flgI Flagellar P-ring protein, Pseudomonas putida

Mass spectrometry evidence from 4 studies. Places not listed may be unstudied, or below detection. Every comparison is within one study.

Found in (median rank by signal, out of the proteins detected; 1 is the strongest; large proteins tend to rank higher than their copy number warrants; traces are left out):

cultured cells | rank 1400 of 3000 (2 studies, 1300 to 1500)

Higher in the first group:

cells of engineered Pseudomonas putida KT2440 strains | evolved strain LSM1 vs parental strain JE3692, both in glucose minimal medium | 4.9-fold (n=4)
cells of engineered Pseudomonas putida KT2440 strains | evolved strain LSM1 vs parental strain JE3692, both in high sugar mixture medium | 2.6-fold (n=4)

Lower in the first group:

Pseudomonas putida KT2440 engineered strain 2595 | 48 h vs 8 h in tubes | quantified only in tube 8 h (n=3)
Pseudomonas putida KT2440 cells in early exponential growth | 30 mM NaF vs no NaF in PP_3125 deletion | 2-fold (n=3)
Pseudomonas putida KT2440 cells in early exponential growth | 0.2 mM NaF vs no NaF in crcB deletion | 1.6-fold (n=3)